Title: Equus caballus XPO1 – Exportin 1

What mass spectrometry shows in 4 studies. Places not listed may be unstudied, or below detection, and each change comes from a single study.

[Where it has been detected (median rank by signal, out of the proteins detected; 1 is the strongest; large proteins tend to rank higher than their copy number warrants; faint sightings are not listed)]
• deep digital flexor tendon [#480 of 3900 (1 study)]
• common digital extensor tendon [#610 of 3800 (1 study)]
• superficial digital flexor tendon [#680 of 4600 (1 study)]
• synovial fluid [#340 of 670 (1 study)]
• myofibroblasts [#1100 of 3200 (1 study)]
• right atrium [#1400 of 4800 (1 study)]
• left ventricle [#1500 of 4500 (1 study)]
• right ventricle [#1600 of 4600 (1 study)]
• left atrium [#1700 of 4500 (1 study)]